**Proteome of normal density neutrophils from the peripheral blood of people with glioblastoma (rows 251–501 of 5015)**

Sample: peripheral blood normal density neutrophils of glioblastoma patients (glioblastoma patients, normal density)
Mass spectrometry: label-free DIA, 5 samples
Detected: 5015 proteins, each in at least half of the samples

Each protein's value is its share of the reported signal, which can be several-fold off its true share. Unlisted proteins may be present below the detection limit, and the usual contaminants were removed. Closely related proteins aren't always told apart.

ADP-ribosyl cyclase/cyclic ADP-ribose hydrolase 2 (BST1) | 0.042%
Glycogenin-1 (GYG1) | 0.042%
Phosphopentomutase (PGM2) | 0.042%
Heterogeneous nuclear ribonucleoprotein A1 (HNRNPA1) | 0.042%
1-phosphatidylinositol 4,5-bisphosphate phosphodiesterase gamma-2 (PLCG2) | 0.042%
Lamin-B2 (LMNB2) | 0.042%
Ficolin-1 (FCN1) | 0.042%
Splicing factor, proline- and glutamine-rich (SFPQ) | 0.041%
Vasodilator-stimulated phosphoprotein (VASP) | 0.041%
N-acetyl-D-glucosamine kinase (NAGK) | 0.04%
Adenosylhomocysteinase (AHCY) | 0.04%
Heterogeneous nuclear ribonucleoproteins C1/C2 (HNRNPC) | 0.04%
T-complex protein 1 subunit gamma (CCT3) | 0.039%
Hexokinase-1 (HK1) | 0.038%
Formin-like protein 1 (FMNL1) | 0.038%
Ras-related protein Rab-5B (RAB5B) | 0.038%
Sarcoplasmic/endoplasmic reticulum calcium ATPase 3 (ATP2A3) | 0.038%
Sortilin-related receptor (SORL1) | 0.038%
V-type proton ATPase catalytic subunit A (ATP6V1A) | 0.038%
Protein S100-A6 (S100A6) | 0.038%
Resistin (RETN) | 0.038%
Proteasome subunit alpha type-6 (PSMA6) | 0.038%
Complement receptor type 1 (CR1) | 0.038%
Protein disulfide-isomerase A4 (PDIA4) | 0.037%
Hepatoma-derived growth factor (HDGF) | 0.037%
1,4-alpha-glucan-branching enzyme (GBE1) | 0.037%
Glucosidase 2 subunit beta (PRKCSH) | 0.037%
Lymphocyte-specific protein 1 (LSP1) | 0.037%
V-type proton ATPase 116 kDa subunit a 3 (TCIRG1) | 0.036%
Heat shock 70 kDa protein 4 (HSPA4) | 0.036%
Aminopeptidase B (RNPEP) | 0.036%
Tyrosine-protein kinase HCK (HCK) | 0.036%
Cullin-associated NEDD8-dissociated protein 1 (CAND1) | 0.036%
Serpin B10 (SERPINB10) | 0.036%
Unconventional myosin-Ig (MYO1G) | 0.035%
Vesicle-fusing ATPase (NSF) | 0.035%
Heterogeneous nuclear ribonucleoprotein U-like protein 2 (HNRNPUL2) | 0.035%
Pentraxin-related protein PTX3 (PTX3) | 0.035%
Glycogen debranching enzyme (AGL) | 0.035%
Filamin-C (FLNC) | 0.035%
Vacuolar protein sorting-associated protein 35 (VPS35) | 0.035%
Eukaryotic initiation factor 4A-I (EIF4A1) | 0.034%
Serpin B6 (SERPINB6) | 0.034%
Protein unc-13 homolog D (UNC13D) | 0.034%
Adapter SH3BGRL (SH3BGRL) | 0.034%
Dolichyl-diphosphooligosaccharide--protein glycosyltransferase subunit 1 (RPN1) | 0.034%
Tyrosine-protein kinase SYK (SYK) | 0.034%
AMP deaminase 3 (AMPD3) | 0.034%
Phospholipid-transporting ATPase IA (ATP8A1) | 0.034%
Calponin-2 (CNN2) | 0.033%
Aminopeptidase N (ANPEP) | 0.033%
Isocitrate dehydrogenase [NADP] cytoplasmic (IDH1) | 0.033%
Serpin B8 (SERPINB8) | 0.033%
Coiled-coil domain-containing protein 88B (CCDC88B) | 0.033%
Ribonuclease inhibitor (RNH1) | 0.033%
Rho guanine nucleotide exchange factor 1 (ARHGEF1) | 0.033%
Heterogeneous nuclear ribonucleoprotein A3 (HNRNPA3) | 0.033%
UDP-glucose:glycoprotein glucosyltransferase 1 (UGGT1) | 0.033%
AP-1 complex subunit beta-1 (AP1B1) | 0.033%
High mobility group protein B3 (HMGB3) | 0.033%
Copine-1 (CPNE1) | 0.032%
Lysophosphatidylcholine acyltransferase 2 (LPCAT2) | 0.032%
60 kDa heat shock protein, mitochondrial (HSPD1) | 0.032%
Proteasome subunit alpha type-1 (PSMA1) | 0.032%
Coronin-7 (CORO7) | 0.032%
Syntaxin-binding protein 2 (STXBP2) | 0.032%
Isocitrate dehydrogenase [NADP], mitochondrial (IDH2) | 0.032%
ATP-dependent RNA helicase A (DHX9) | 0.032%
NLR family CARD domain-containing protein 4 (NLRC4) | 0.032%
Glycogen [starch] synthase, muscle (GYS1) | 0.032%
Hematopoietic lineage cell-specific protein (HCLS1) | 0.032%
ATP-dependent 6-phosphofructokinase, liver type (PFKL) | 0.032%
Nucleolin (NCL) | 0.032%
Sulfhydryl oxidase 1 (QSOX1) | 0.032%
PML-RARA-regulated adapter molecule 1 (PRAM1) | 0.032%
ERO1-like protein alpha (ERO1A) | 0.031%
WAS/WASL-interacting protein family member 1 (WIPF1) | 0.031%
Torsin-1A-interacting protein 1 (TOR1AIP1) | 0.031%
Heterogeneous nuclear ribonucleoprotein L (HNRNPL) | 0.031%
Poly(rC)-binding protein 1 (PCBP1) | 0.031%
Na(+)/H(+) exchange regulatory cofactor NHE-RF1 (NHERF1) | 0.031%
Splicing factor 3B subunit 3 (SF3B3) | 0.031%
Proteasome subunit alpha type-7 (PSMA7) | 0.031%
Protein flightless-1 homolog (FLII) | 0.031%
Structural maintenance of chromosomes flexible hinge domain-containing protein 1 (SMCHD1) | 0.031%
X-ray repair cross-complementing protein 5 (XRCC5) | 0.03%
Rho-associated protein kinase 1 (ROCK1) | 0.03%
Stress-induced-phosphoprotein 1 (STIP1) | 0.03%
Reticulon-3 (RTN3) | 0.03%
Acylamino-acid-releasing enzyme (APEH) | 0.03%
Alpha-1-acid glycoprotein 1 (ORM1) | 0.03%
Apolipoprotein B receptor (APOBR) | 0.03%
Nesprin-2 (SYNE2) | 0.03%
Cytoplasmic FMR1-interacting protein 2 (CYFIP2) | 0.03%
ADP/ATP translocase 2 (SLC25A5) | 0.03%
Protein disulfide-isomerase A6 (PDIA6) | 0.03%
Ras-related protein Rab-44 (RAB44) | 0.029%
Annexin A7 (ANXA7) | 0.029%
Very long-chain specific acyl-CoA dehydrogenase, mitochondrial (ACADVL) | 0.029%
V-type proton ATPase subunit E 1 (ATP6V1E1) | 0.029%
Structural maintenance of chromosomes protein 3 (SMC3) | 0.029%
Aldehyde dehydrogenase, mitochondrial (ALDH2) | 0.029%
Hypoxanthine-guanine phosphoribosyltransferase (HPRT1) | 0.029%
Histone H1.10 (H1-10) | 0.029%
Activated RNA polymerase II transcriptional coactivator p15 (SUB1) | 0.029%
Serine/threonine-protein phosphatase PP1-alpha catalytic subunit (PPP1CA) | 0.029%
Bifunctional glutamate/proline--tRNA ligase (EPRS1) | 0.029%
Cation-independent mannose-6-phosphate receptor (IGF2R) | 0.029%
Dedicator of cytokinesis protein 8 (DOCK8) | 0.029%
Phosphatidylinositol 3,4,5-trisphosphate 5-phosphatase 1 (INPP5D) | 0.028%
Ras-related protein Rab-21 (RAB21) | 0.028%
Ubiquitin-conjugating enzyme E2 N (UBE2N) | 0.028%
Cathepsin S (CTSS) | 0.028%
Protein diaphanous homolog 1 (DIAPH1) | 0.028%
Histone H2A type 2-B (H2AC21) | 0.028%
Importin subunit beta-1 (KPNB1) | 0.028%
Aspartate--tRNA ligase, cytoplasmic (DARS1) | 0.028%
RAC-alpha serine/threonine-protein kinase (AKT1) | 0.028%
Growth factor receptor-bound protein 2 (GRB2) | 0.028%
Neurobeachin-like protein 2 (NBEAL2) | 0.028%
Calmodulin-1 (CALM1/CALM2/CALM3) | 0.028%
Stathmin (STMN1) | 0.028%
Trifunctional enzyme subunit beta, mitochondrial (HADHB) | 0.027%
Rho GTPase-activating protein 9 (ARHGAP9) | 0.027%
Proteasome subunit beta type-1 (PSMB1) | 0.027%
6-phosphofructo-2-kinase/fructose-2,6-bisphosphatase 2 (PFKFB2) | 0.027%
Trifunctional enzyme subunit alpha, mitochondrial (HADHA) | 0.027%
V-type proton ATPase subunit B, brain isoform (ATP6V1B2) | 0.027%
T-complex protein 1 subunit eta (CCT7) | 0.027%
Tyrosine-protein phosphatase non-receptor type substrate 1 (SIRPA) | 0.027%
Lysosomal Pro-X carboxypeptidase (PRCP) | 0.027%
Phosphatidylinositol 3,4,5-trisphosphate-dependent Rac exchanger 1 protein (PREX1) | 0.027%
T-complex protein 1 subunit zeta (CCT6A) | 0.027%
Tryptophan--tRNA ligase, cytoplasmic (WARS1) | 0.027%
Leucine-rich repeat serine/threonine-protein kinase 2 (LRRK2) | 0.027%
Parkinson disease protein 7 (PARK7) | 0.027%
Acidic leucine-rich nuclear phosphoprotein 32 family member A (ANP32A) | 0.027%
Arf-GAP with Rho-GAP domain, ANK repeat and PH domain-containing protein 1 (ARAP1) | 0.026%
Pre-mRNA-processing-splicing factor 8 (PRPF8) | 0.026%
Translocator protein (TSPO) | 0.026%
Dipeptidyl peptidase 1 (CTSC) | 0.026%
Poly(rC)-binding protein 2 (PCBP2) | 0.026%
T-complex protein 1 subunit alpha (TCP1) | 0.026%
Apoptotic protease-activating factor 1 (APAF1) | 0.026%
Rab GDP dissociation inhibitor alpha (GDI1) | 0.026%
Adenylate kinase 2, mitochondrial (AK2) | 0.026%
Lamina-associated polypeptide 2, isoforms beta/gamma (TMPO) | 0.026%
Pro-interleukin-16 (IL16) | 0.026%
Ras-related protein Rab-14 (RAB14) | 0.026%
Cathepsin D (CTSD) | 0.025%
Proto-oncogene vav (VAV1) | 0.025%
Osteoclast-stimulating factor 1 (OSTF1) | 0.025%
Cytochrome P450 4F3 (CYP4F3) | 0.025%
Interleukin enhancer-binding factor 3 (ILF3) | 0.025%
Protein S100-A11 (S100A11) | 0.025%
Nicotinate phosphoribosyltransferase (NAPRT) | 0.025%
Tropomyosin alpha-1 chain (TPM1) | 0.025%
Copine-2 (CPNE2) | 0.025%
Engulfment and cell motility protein 1 (ELMO1) | 0.025%
Vacuolar protein sorting-associated protein 4B (VPS4B) | 0.025%
Small ribosomal subunit protein uS3 (RPS3) | 0.025%
Protein DEK (DEK) | 0.025%
Filamin-B (FLNB) | 0.025%
Structural maintenance of chromosomes protein 1A (SMC1A) | 0.025%
Pyridoxal kinase (PDXK) | 0.024%
Nck-associated protein 1-like (NCKAP1L) | 0.024%
Coronin-1C (CORO1C) | 0.024%
Beta-arrestin-2 (ARRB2) | 0.024%
cAMP-dependent protein kinase type I-alpha regulatory subunit (PRKAR1A) | 0.024%
Non-POU domain-containing octamer-binding protein (NONO) | 0.024%
Carbonic anhydrase 4 (CA4) | 0.024%
Heterogeneous nuclear ribonucleoprotein Q (SYNCRIP) | 0.024%
Plastin-1 (PLS1) | 0.024%
Tropomodulin-3 (TMOD3) | 0.024%
GDH/6PGL endoplasmic bifunctional protein (H6PD) | 0.024%
Thioredoxin-dependent peroxide reductase, mitochondrial (PRDX3) | 0.024%
Transgelin-2 (TAGLN2) | 0.024%
Sulfotransferase 1A1 (SULT1A1) | 0.023%
Protein kinase C beta type (PRKCB) | 0.023%
Early endosome antigen 1 (EEA1) | 0.023%
Pantetheinase (VNN1) | 0.023%
Rho GTPase-activating protein 4 (ARHGAP4) | 0.023%
Amyloid beta A4 precursor protein-binding family B member 1-interacting protein (APBB1IP) | 0.023%
Aldehyde dehydrogenase family 3 member B1 (ALDH3B1) | 0.023%
Cell adhesion molecule CEACAM1 (CEACAM1) | 0.023%
Calcium-binding protein 39 (CAB39) | 0.023%
Coatomer subunit beta' (COPB2) | 0.023%
Ubiquitin carboxyl-terminal hydrolase 5 (USP5) | 0.023%
Dolichyl-diphosphooligosaccharide--protein glycosyltransferase subunit 2 (RPN2) | 0.023%
Transcobalamin-1 (TCN1) | 0.023%
Nuclear mitotic apparatus protein 1 (NUMA1) | 0.023%
T-complex protein 1 subunit beta (CCT2) | 0.023%
Glycerol-3-phosphate dehydrogenase, mitochondrial (GPD2) | 0.023%
Rho GTPase-activating protein 45 (ARHGAP45) | 0.023%
Serine/threonine-protein kinase 10 (STK10) | 0.023%
Ras-related protein Rab-10 (RAB10) | 0.023%
Heat shock protein 75 kDa, mitochondrial (TRAP1) | 0.022%
Golgi-associated plant pathogenesis-related protein 1 (GLIPR2) | 0.022%
LIM and SH3 domain protein 1 (LASP1) | 0.022%
Apoptosis-associated speck-like protein containing a CARD (PYCARD) | 0.022%
Perilipin-3 (PLIN3) | 0.022%
Kinesin-1 heavy chain (KIF5B) | 0.022%
E3 ubiquitin-protein ligase UBR4 (UBR4) | 0.022%
Phosphatidylethanolamine-binding protein 1 (PEBP1) | 0.022%
Citrate synthase, mitochondrial (CS) | 0.022%
Progranulin (GRN) | 0.022%
Probable ATP-dependent RNA helicase DDX6 (DDX6) | 0.022%
Dynactin subunit 1 (DCTN1) | 0.022%
Septin-7 (SEPTIN7) | 0.022%
Coatomer subunit beta (COPB1) | 0.022%
Arginine--tRNA ligase, cytoplasmic (RARS1) | 0.022%
Superoxide dismutase [Mn], mitochondrial (SOD2) | 0.022%
Vesicular integral-membrane protein VIP36 (LMAN2) | 0.022%
Dihydropyrimidinase-related protein 2 (DPYSL2) | 0.022%
Serine/threonine-protein kinase 4 (STK4) | 0.022%
Estradiol 17-beta-dehydrogenase 11 (HSD17B11) | 0.022%
MOB kinase activator 3A (MOB3A) | 0.022%
Serine/arginine-rich splicing factor 3 (SRSF3) | 0.022%
Zyxin (ZYX) | 0.021%
ATP-dependent RNA helicase DDX3Y (DDX3Y) | 0.021%
DNA damage-binding protein 1 (DDB1) | 0.021%
Sodium/potassium-transporting ATPase subunit alpha-1 (ATP1A1) | 0.021%
Serotransferrin (TF) | 0.021%
Protein-L-isoaspartate(D-aspartate) O-methyltransferase (PCMT1) | 0.021%
Phosphatidylinositol-3-phosphatase SAC1 (SACM1L) | 0.021%
Serine/threonine-protein phosphatase 2A catalytic subunit beta isoform (PPP2CB) | 0.021%
Polyadenylate-binding protein 1 (PABPC1) | 0.021%
Dehydrogenase/reductase SDR family member 7 (DHRS7) | 0.021%
N-acetylglucosamine-6-sulfatase (GNS) | 0.021%
Unconventional myosin-XVIIIa (MYO18A) | 0.021%
Threonine--tRNA ligase 1, cytoplasmic (TARS1) | 0.021%
Tripeptidyl-peptidase 2 (TPP2) | 0.021%
Eukaryotic translation initiation factor 5A-1 (EIF5A) | 0.021%
Dipeptidyl peptidase 3 (DPP3) | 0.021%
14-3-3 protein eta (YWHAH) | 0.021%
Defensin alpha 4 (DEFA4) | 0.02%
DNA topoisomerase 2-beta (TOP2B) | 0.02%
Heterogeneous nuclear ribonucleoprotein H (HNRNPH1) | 0.02%
NAD-dependent malic enzyme, mitochondrial (ME2) | 0.02%
Nucleoprotein TPR (TPR) | 0.02%
Beta-hexosaminidase subunit alpha (HEXA) | 0.02%
Proteasome subunit beta type-8 (PSMB8) | 0.02%
Cytoplasmic FMR1-interacting protein 1 (CYFIP1) | 0.02%
Acid ceramidase (ASAH1) | 0.02%
Large ribosomal subunit protein uL4 (RPL4) | 0.02%
Dual specificity mitogen-activated protein kinase kinase 1 (MAP2K1) | 0.02%
Sorting nexin-3 (SNX3) | 0.02%
Mast cell-expressed membrane protein 1 (MCEMP1) | 0.02%
Proliferation-associated protein 2G4 (PA2G4) | 0.02%
Rho GTPase-activating protein 1 (ARHGAP1) | 0.02%
Serine/arginine-rich splicing factor 1 (SRSF1) | 0.02%